**Shbg (Sex hormone-binding globulin) in Mus musculus**

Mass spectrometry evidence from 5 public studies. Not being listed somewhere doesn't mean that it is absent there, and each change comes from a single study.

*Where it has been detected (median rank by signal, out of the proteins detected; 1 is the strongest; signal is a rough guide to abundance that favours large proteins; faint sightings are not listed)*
ascites [#880 of 1500 (2 studies, 710 to 1000)]
testis [#3400 of 8900 (2 studies, 2800 to 4000)]

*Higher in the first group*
day 17 vs day 11, in amniotic fluid of mouse fetuses: 4.3× (n=3)

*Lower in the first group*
ID8-FSHR (antigen-positive) tumour vs ID8 (antigen-negative) tumour, in ascites fluid from mice with intraperitoneal ID8 ovarian tumours: 2.3× (n=5)